Title: Ecel1 (Endothelin-converting enzyme-like 1) in Mus musculus

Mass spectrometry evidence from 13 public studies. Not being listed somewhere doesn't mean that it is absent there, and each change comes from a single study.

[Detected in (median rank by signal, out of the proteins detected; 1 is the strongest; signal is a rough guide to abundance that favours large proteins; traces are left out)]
GT1-7 cells  rank 2100 of 3700 (1 study)
hypothalamus  rank 3600 of 6700 (4 studies, 2200 to 4100)
striatum  rank 4300 of 8300 (2 studies, 3400 to 5100)
brain  rank 5200 of 9700 (2 studies, 4800 to 5700)
liver  rank 4800 of 8100 (2 studies, 2700 to 6900)
thalamus  rank 5200 of 8800 (1 study)
kidney  rank 5200 of 8200 (2 studies, 3100 to 7400)

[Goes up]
livers of adult female mice after 24 h fasting; hepatocyte Tsc1 knockout with RagA GTP vs wild type: 1.5x (n=4)
sciatic nerve of 4-week-old female mice; spared nerve injury vs sham surgery, 14 days after: quantified only in female 4w SNI d14 (n=5)

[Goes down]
livers of adult female mice after 24 h fasting; hepatocyte Tsc1 knockout vs wild type: 1.3x (n=4)

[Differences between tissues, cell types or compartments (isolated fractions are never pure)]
Mus musculus; liver vs brain: 4x higher (n=2)